DOP1B, DOP1 leucine zipper like protein B, Sus scrofa [F1SGX3]

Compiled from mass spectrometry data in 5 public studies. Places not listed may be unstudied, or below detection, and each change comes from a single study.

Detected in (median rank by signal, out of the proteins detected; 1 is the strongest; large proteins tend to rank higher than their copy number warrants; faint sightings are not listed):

- stomach fundus	rank 1500 of 2400 (1 study)
- anterior pituitary cells	rank 2600 of 6400 (1 study)
- endometrium	rank 2300 of 5100 (1 study)
- pancreatic ductal organoids	rank 5500 of 8300 (1 study)

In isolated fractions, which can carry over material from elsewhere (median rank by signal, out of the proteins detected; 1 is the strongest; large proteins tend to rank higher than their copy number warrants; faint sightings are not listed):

- seminal plasma, extracellular vesicles	rank 300 of 1800 (1 study)